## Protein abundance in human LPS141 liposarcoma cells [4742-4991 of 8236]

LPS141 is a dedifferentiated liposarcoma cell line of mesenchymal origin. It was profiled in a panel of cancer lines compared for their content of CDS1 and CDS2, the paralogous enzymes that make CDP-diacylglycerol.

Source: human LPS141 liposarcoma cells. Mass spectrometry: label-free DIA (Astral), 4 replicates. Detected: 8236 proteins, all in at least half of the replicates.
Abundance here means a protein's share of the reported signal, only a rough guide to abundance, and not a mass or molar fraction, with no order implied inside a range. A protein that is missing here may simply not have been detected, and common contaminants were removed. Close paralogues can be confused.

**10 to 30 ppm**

| gene name | protein id | description |
| --- | --- | --- |
| ACOT8 | O14734 | Acyl-coenzyme A thioesterase 8 |
| ACTBL2 | Q562R1 | Beta-actin-like protein 2 |
| AGPAT1 | Q99943 | 1-acyl-sn-glycerol-3-phosphate acyltransferase alpha |
| ALAD | P13716 | Delta-aminolevulinic acid dehydratase |
| AMMECR1 | Q9Y4X0 | Nuclear protein AMMECR1 |
| ANKRD13A | Q8IZ07 | Ankyrin repeat domain-containing protein 13A |
| ANKRD40 | Q6AI12 | Ankyrin repeat domain-containing protein 40 |
| ANXA2P2 | A6NMY6 | Putative annexin A2-like protein |
| AP1S2 | P56377 | AP-1 complex subunit sigma-2 |
| APLP2 | Q06481 | Amyloid beta precursor like protein 2 |
| ARAF | P10398 | Serine/threonine-protein kinase A-Raf |
| ARB2A | Q8WUF8 | Cotranscriptional regulator ARB2A |
| ARHGEF17 | Q96PE2 | Rho guanine nucleotide exchange factor 17 |
| ATF7 | P17544 | Cyclic AMP-dependent transcription factor ATF-7 |
| ATF7IP | Q6VMQ6 | Activating transcription factor 7-interacting protein 1 |
| ATG101 | Q9BSB4 | Autophagy-related protein 101 |
| ATG9A | Q7Z3C6 | Autophagy-related protein 9A |
| ATPAF2 | Q8N5M1 | ATP synthase mitochondrial F1 complex assembly factor 2 |
| ATRAID | Q6UW56 | All-trans retinoic acid-induced differentiation factor |
| ATRN | O75882 | Attractin |
| BAG4 | O95429 | BAG family molecular chaperone regulator 4 |
| BCAS3 | Q9H6U6 | BCAS3 microtubule associated cell migration factor |
| BCKDHB | P21953 | 2-oxoisovalerate dehydrogenase subunit beta, mitochondrial |
| BCKDK | O14874 | Branched-chain alpha-ketoacid dehydrogenase kinase |
| BCL2L1 | Q07817 | Bcl-2-like protein 1 |
| BCR | P11274 | Breakpoint cluster region protein |
| BDH1 | Q02338 | D-beta-hydroxybutyrate dehydrogenase, mitochondrial |
| BRCA1 | P38398 | Breast cancer type 1 susceptibility protein |
| BRD8 | Q9H0E9 | Bromodomain-containing protein 8 |
| BTBD10 | Q9BSF8 | BTB/POZ domain-containing protein 10 |
| BTG3 | Q14201 | Protein BTG3 |
| C17orf75 | Q9HAS0 | Protein Njmu-R1 |
| C2orf69 | Q8N8R5 | Mitochondrial protein C2orf69 |
| C8orf82 | Q6P1X6 | UPF0598 protein C8orf82 |
| CASKIN2 | Q8WXE0 | Caskin-2 |
| CBLL1 | Q75N03 | E3 ubiquitin-protein ligase Hakai |
| CDCA2 | Q69YH5 | Cell division cycle-associated protein 2 |
| CDCA3 | Q99618 | Cell division cycle-associated protein 3 |
| CENPU | Q71F23 | Centromere protein U |
| CEP44 | Q9C0F1 | Centrosomal protein of 44 kDa |
| CETN3 | O15182 | Centrin-3 |
| CHML | P26374 | Rab proteins geranylgeranyltransferase component A 2 |
| CHUK | O15111 | Inhibitor of nuclear factor kappa-B kinase subunit alpha |
| CLCN3 | P51790 | H(+)/Cl(-) exchange transporter 3 |
| CNOT7 | Q9UIV1 | CCR4-NOT transcription complex subunit 7 |
| COL3A1 | P02461 | Collagen alpha-1(III) chain |
| COMMD6 | Q7Z4G1 | COMM domain-containing protein 6 |
| COQ7 | Q99807 | NADPH-dependent 3-demethoxyubiquinone 3-hydroxylase, mitochondrial |
| CUSTOS | Q96C57 | Protein CUSTOS |
| CXADR | P78310 | Coxsackievirus and adenovirus receptor |
| CYB5R4 | Q7L1T6 | Cytochrome b5 reductase 4 |
| CYP20A1 | Q6UW02 | Cytochrome P450 20A1 |
| CYP51A1 | Q16850 | Lanosterol 14-alpha demethylase |
| DCP1B | Q8IZD4 | mRNA-decapping enzyme 1B |
| DDR2 | Q16832 | Discoidin domain-containing receptor 2 |
| DDX31 | Q9H8H2 | ATP-dependent DNA helicase DDX31 |
| DEGS1 | O15121 | Sphingolipid delta(4)-desaturase DES1 |
| DHODH | Q02127 | Dihydroorotate dehydrogenase (quinone), mitochondrial |
| DHX34 | Q14147 | Probable ATP-dependent RNA helicase DHX34 |
| DICER1 | Q9UPY3 | Endoribonuclease Dicer |
| DLG3 | Q92796 | Disks large homolog 3 |
| DPH6 | Q7L8W6 | Diphthine--ammonia ligase |
| DTNBP1 | Q96EV8 | Dysbindin |
| DVL2 | O14641 | Segment polarity protein dishevelled homolog DVL-2 |
| EDEM3 | Q9BZQ6 | ER degradation-enhancing alpha-mannosidase-like protein 3 |
| EEF2K | O00418 | Eukaryotic elongation factor 2 kinase |
| EGLN1 | Q9GZT9 | Egl nine homolog 1 |
| EP300 | Q09472 | Histone acetyltransferase p300 |
| FAM111B | Q6SJ93 | Serine protease FAM111B |
| FAM177A1 | Q8N128 | Protein FAM177A1 |
| FAM210A | Q96ND0 | Protein FAM210A |
| FASTKD5 | Q7L8L6 | FAST kinase domain-containing protein 5, mitochondrial |
| FBN1 | P35555 | Fibrillin-1 |
| FCHSD2 | O94868 | F-BAR and double SH3 domains protein 2 |
| FHDC1 | Q9C0D6 | FH2 domain-containing protein 1 |
| FLAD1 | Q8NFF5 | FAD synthase |
| FLCN | Q8NFG4 | Folliculin |
| FNBP4 | Q8N3X1 | Formin-binding protein 4 |
| FNDC3A | Q9Y2H6 | Fibronectin type-III domain-containing protein 3A |
| FNTB | P49356 | Protein farnesyltransferase subunit beta |
| FOCAD | Q5VW36 | Focadhesin |
| FPGS | Q05932 | Folylpolyglutamate synthase, mitochondrial |
| FUCA1 | P04066 | Tissue alpha-L-fucosidase |
| FYTTD1 | Q96QD9 | UAP56-interacting factor |
| GAN | Q9H2C0 | Gigaxonin |
| GATD1 | Q8NB37 | Glutamine amidotransferase-like class 1 domain-containing protein 1 |
| GCC1 | Q96CN9 | GRIP and coiled-coil domain-containing protein 1 |
| GDAP2 | Q9NXN4 | Ganglioside-induced differentiation-associated protein 2 |
| GEM | P55040 | GTP-binding protein GEM |
| GFER | P55789 | FAD-linked sulfhydryl oxidase ALR |
| GGPS1 | O95749 | Geranylgeranyl pyrophosphate synthase |
| GNB1L | Q9BYB4 | Guanine nucleotide-binding protein subunit beta-like protein 1 |
| GPAT3 | Q53EU6 | Glycerol-3-phosphate acyltransferase 3 |
| GPNMB | Q14956 | Transmembrane glycoprotein NMB |
| GPR180 | Q86V85 | Integral membrane protein GPR180 |
| GPT2 | Q8TD30 | Alanine aminotransferase 2 |
| GSTCD | Q8NEC7 | Glutathione S-transferase C-terminal domain-containing protein |
| GSTZ1 | O43708 | Maleylacetoacetate isomerase |
| GTF2H1 | P32780 | General transcription factor IIH subunit 1 |
| GXYLT1 | Q4G148 | Glucoside xylosyltransferase 1 |
| H6PD | O95479 | GDH/6PGL endoplasmic bifunctional protein |
| HABP4 | Q5JVS0 | Intracellular hyaluronan-binding protein 4 |
| HEATR6 | Q6AI08 | HEAT repeat-containing protein 6 |
| HERC5 | Q9UII4 | E3 ISG15--protein ligase HERC5 |
| HPS5 | Q9UPZ3 | BLOC-2 complex member HPS5 |
| HTT | P42858 | Huntingtin |
| HUS1 | O60921 | Checkpoint protein HUS1 |
| INO80E | Q8NBZ0 | INO80 complex subunit E |
| INTS1 | Q8N201 | Integrator complex subunit 1 |
| INTS14 | Q96SY0 | Integrator complex subunit 14 |
| INTS5 | Q6P9B9 | Integrator complex subunit 5 |
| IQCB1 | Q15051 | IQ calmodulin-binding motif-containing protein 1 |
| ISG20L2 | Q9H9L3 | Interferon-stimulated 20 kDa exonuclease-like 2 |
| ITFG2 | Q969R8 | KICSTOR complex protein ITFG2 |
| ITPRID2 | P28290 | Protein ITPRID2 |
| KAT6A | Q92794 | Histone acetyltransferase KAT6A |
| KCNAB2 | Q13303 | Voltage-gated potassium channel subunit beta-2 |
| KCTD10 | Q9H3F6 | BTB/POZ domain-containing adapter for CUL3-mediated RhoA degradation protein 3 |
| KCTD12 | Q96CX2 | BTB/POZ domain-containing protein KCTD12 |
| KNL1 | Q8NG31 | Outer kinetochore KNL1 complex subunit KNL1 |
| KPTN | Q9Y664 | KICSTOR complex protein kaptin |
| LAGE3 | Q14657 | EKC/KEOPS complex subunit LAGE3 |
| LRCH1 | Q9Y2L9 | Leucine-rich repeat and calponin homology domain-containing protein 1 |
| LRCH3 | Q96II8 | DISP complex protein LRCH3 |
| LRP8 | Q14114 | Low-density lipoprotein receptor-related protein 8 |
| LYRM4 | Q9HD34 | LYR motif-containing protein 4 |
| MAP3K20 | Q9NYL2 | Mitogen-activated protein kinase kinase kinase 20 |
| MAP3K4 | Q9Y6R4 | Mitogen-activated protein kinase kinase kinase 4 |
| MBD6 | Q96DN6 | Methyl-CpG-binding domain protein 6 |
| MBIP | Q9NS73 | MAP3K12-binding inhibitory protein 1 |
| MCAM | P43121 | Cell surface glycoprotein MUC18 |
| MCOLN3 | Q8TDD5 | Mucolipin-3 |
| MED24 | O75448 | Mediator of RNA polymerase II transcription subunit 24 |
| MED27 | Q6P2C8 | Mediator of RNA polymerase II transcription subunit 27 |
| MICU1 | Q9BPX6 | Calcium uptake protein 1, mitochondrial |
| MICU2 | Q8IYU8 | Calcium uptake protein 2, mitochondrial |
| MMS22L | Q6ZRQ5 | Protein MMS22-like |
| MRC2 | Q9UBG0 | C-type mannose receptor 2 |
| MVB12A | Q96EY5 | Multivesicular body subunit 12A |
| NAA40 | Q86UY6 | N-alpha-acetyltransferase 40 |
| NCAPH2 | Q6IBW4 | Condensin-2 complex subunit H2 |
| NECAP2 | Q9NVZ3 | Adaptin ear-binding coat-associated protein 2 |
| NEFL | P07196 | Neurofilament light polypeptide |
| NEK1 | Q96PY6 | Serine/threonine-protein kinase Nek1 |
| NFYA | P23511 | Nuclear transcription factor Y subunit alpha |
| NHSL3 | Q9P206 | NHS-like protein 3 |
| NOA1 | Q8NC60 | Nitric oxide-associated protein 1 |
| NSUN7 | Q8NE18 | Putative methyltransferase NSUN7 |
| NT5C3B | Q969T7 | 7-methylguanosine phosphate-specific 5'-nucleotidase |
| NUMBL | Q9Y6R0 | Numb-like protein |
| OBI1 | Q5W0B1 | ORC ubiquitin ligase 1 |
| ODR4 | Q5SWX8 | Protein odr-4 homolog |
| OSBPL6 | Q9BZF3 | Oxysterol-binding protein-related protein 6 |
| PASK | Q96RG2 | PAS domain-containing serine/threonine-protein kinase |
| PCBD2 | Q9H0N5 | Pterin-4-alpha-carbinolamine dehydratase 2 |
| PCNT | O95613 | Pericentrin |
| PDCD7 | Q8N8D1 | Programmed cell death protein 7 |
| PDE6D | O43924 | Retinal rod rhodopsin-sensitive cGMP 3',5'-cyclic phosphodiesterase subunit delta |
| PFDN1 | O60925 | Prefoldin subunit 1 |
| PGM2L1 | Q6PCE3 | Glucose 1,6-bisphosphate synthase |
| PHKB | Q93100 | Phosphorylase b kinase regulatory subunit beta |
| PHLDB1 | Q86UU1 | Pleckstrin homology-like domain family B member 1 |
| PI4KA | P42356 | Phosphatidylinositol 4-kinase alpha |
| PI4KB | Q9UBF8 | Phosphatidylinositol 4-kinase beta |
| PLA2G4A | P47712 | Cytosolic phospholipase A2 |
| PLPP2 | O43688 | Phospholipid phosphatase 2 |
| POMK | Q9H5K3 | Protein O-mannose kinase |
| PPFIA3 | O75145 | Liprin-alpha-3 |
| PPIP5K2 | O43314 | Inositol hexakisphosphate and diphosphoinositol-pentakisphosphate kinase 2 |
| PPP6R2 | O75170 | Serine/threonine-protein phosphatase 6 regulatory subunit 2 |
| PROSER2 | Q86WR7 | Proline and serine-rich protein 2 |
| PRPF38B | Q5VTL8 | Pre-mRNA-splicing factor 38B |
| PRXL2B | Q8TBF2 | Prostamide/prostaglandin F synthase |
| PSMG3 | Q9BT73 | Proteasome assembly chaperone 3 |
| PSTPIP2 | Q9H939 | Proline-serine-threonine phosphatase-interacting protein 2 |
| PTX3 | P26022 | Pentraxin-related protein PTX3 |
| RAB2B | Q8WUD1 | Ras-related protein Rab-2B |
| RAB5B | P61020 | Ras-related protein Rab-5B |
| RABGEF1 | Q9UJ41 | Rab5 GDP/GTP exchange factor |
| RALB | P11234 | Ras-related protein Ral-B |
| RBM33 | Q96EV2 | RNA-binding protein 33 |
| RBM45 | Q8IUH3 | RNA-binding protein 45 |
| RIPOR1 | Q6ZS17 | Rho family-interacting cell polarization regulator 1 |
| RLIG1 | Q8N999 | RNA ligase 1 |
| RNF138 | Q8WVD3 | E3 ubiquitin-protein ligase RNF138 |
| RRP36 | Q96EU6 | Ribosomal RNA processing protein 36 homolog |
| RSBN1L | Q6PCB5 | Lysine-specific demethylase RSBN1L |
| RTN4IP1 | Q8WWV3 | NAD(P)H oxidoreductase RTN4IP1, mitochondrial |
| RXRB | P28702 | Retinoic acid receptor RXR-beta |
| SAMD1 | Q6SPF0 | Sterile alpha motif domain-containing protein 1 |
| SCLY | Q96I15 | Selenocysteine lyase |
| SCRN3 | Q0VDG4 | Secernin-3 |
| SDHAF3 | Q9NRP4 | Succinate dehydrogenase assembly factor 3, mitochondrial |
| SESN2 | P58004 | Sestrin-2 |
| SGPP1 | Q9BX95 | Sphingosine-1-phosphate phosphatase 1 |
| SH3BP5L | Q7L8J4 | SH3 domain-binding protein 5-like |
| SHROOM1 | Q2M3G4 | Protein Shroom1 |
| SIRT2 | Q8IXJ6 | NAD-dependent protein deacetylase sirtuin-2 |
| SLC44A1 | Q8WWI5 | Choline transporter-like protein 1 |
| SLMAP | Q14BN4 | Sarcolemmal membrane-associated protein |
| SMG6 | Q86US8 | Telomerase-binding protein EST1A |
| SMIM13 | P0DJ93 | Small integral membrane protein 13 |
| SMN1 | Q16637 | Survival motor neuron protein |
| SMYD2 | Q9NRG4 | N-lysine methyltransferase SMYD2 |
| SPG21 | Q9NZD8 | Maspardin |
| SRPK2 | P78362 | SRSF protein kinase 2 |
| SYDE1 | Q6ZW31 | Rho GTPase-activating protein SYDE1 |
| TAF2 | Q6P1X5 | Transcription initiation factor TFIID subunit 2 |
| TAOK3 | Q9H2K8 | Serine/threonine-protein kinase TAO3 |
| TCEANC2 | Q96MN5 | Transcription elongation factor A N-terminal and central domain-containing protein 2 |
| TCF20 | Q9UGU0 | Transcription factor 20 |
| TENM2 | Q9NT68 | Teneurin-2 |
| THTPA | Q9BU02 | Thiamine-triphosphatase |
| TIMM8B | Q9Y5J9 | Mitochondrial import inner membrane translocase subunit Tim8 B |
| TLE4/TLE1 | Q04727 | Transducin-like enhancer protein 4 |
| TMEM161A | Q9NX61 | Transmembrane protein 161A |
| TMEM192 | Q8IY95 | Transmembrane protein 192 |
| TMEM209 | Q96SK2 | Transmembrane protein 209 |
| TOPBP1 | Q92547 | DNA topoisomerase 2-binding protein 1 |
| TOX4 | O94842 | TOX high mobility group box family member 4 |
| TPRG1L | Q5T0D9 | Tumor protein p63-regulated gene 1-like protein |
| TRAPPC12 | Q8WVT3 | Trafficking protein particle complex subunit 12 |
| TRAPPC6B | Q86SZ2 | Trafficking protein particle complex subunit 6B |
| TRIM56 | Q9BRZ2 | E3 ubiquitin-protein ligase TRIM56 |
| TRIM65 | Q6PJ69 | E3 ubiquitin-protein ligase TRIM65 |
| TSPAN14 | Q8NG11 | Tetraspanin-14 |
| TUBGCP5 | Q96RT8 | Gamma-tubulin complex component 5 |
| TULP3 | O75386 | Tubby-related protein 3 |
| TUSC2 | O75896 | Tumor suppressor candidate 2 |
| TUT7 | Q5VYS8 | Terminal uridylyltransferase 7 |
| UBAC1 | Q9BSL1 | Ubiquitin-associated domain-containing protein 1 |
| UBR2 | Q8IWV8 | E3 ubiquitin-protein ligase UBR2 |
| UQCC1 | Q9NVA1 | Ubiquinol-cytochrome c reductase complex assembly factor 1 |
| UQCC2 | Q9BRT2 | Ubiquinol-cytochrome c reductase complex assembly factor 2 |
| USF2 | Q15853 | Upstream stimulatory factor 2 |
| USP32 | Q8NFA0 | Ubiquitin carboxyl-terminal hydrolase 32 |
| VAV2 | P52735 | Guanine nucleotide exchange factor VAV2 |
| VEZF1 | Q14119 | Vascular endothelial zinc finger 1 |
| VRK2 | Q86Y07 | Serine/threonine-protein kinase VRK2 |
| WASHC1/WASH2P/WASH3P | A8K0Z3 | WASH complex subunit 1 |
| WDFY3 | Q8IZQ1 | WD repeat and FYVE domain-containing protein 3 |
| WDR13 | Q9H1Z4 | WD repeat-containing protein 13 |
| WIPI2 | Q9Y4P8 | WD repeat domain phosphoinositide-interacting protein 2 |
| WRAP53 | Q9BUR4 | Telomerase Cajal body protein 1 |
| YPEL5 | P62699 | Protein yippee-like 5 |
| ZC3H3 | Q8IXZ2 | Zinc finger CCCH domain-containing protein 3 |
| ZHX2 | Q9Y6X8 | Zinc fingers and homeoboxes protein 2 |
| ZNF830 | Q96NB3 | Zinc finger protein 830 |
| ZNHIT3 | Q15649 | Zinc finger HIT domain-containing protein 3 |
| ZWILCH | Q9H900 | Protein zwilch homolog |